## RHTO_05717 DnaJ and TPR domain containing protein, Rhodotorula toruloides

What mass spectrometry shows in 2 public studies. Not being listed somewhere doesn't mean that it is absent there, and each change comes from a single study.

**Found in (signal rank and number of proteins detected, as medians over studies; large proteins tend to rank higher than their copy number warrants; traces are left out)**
* cultured cells — rank 1400 of 2600 (2 studies, 1200 to 1600)

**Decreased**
* 120 h stationary phase vs 48 h exponential phase — Rhodotorula toruloides cells grown on xylose in batch bioreactors — 2.6x (n=3)
* 168 h late stationary phase vs 48 h exponential phase — Rhodotorula toruloides cells grown on xylose in batch bioreactors — 2.4x (n=3)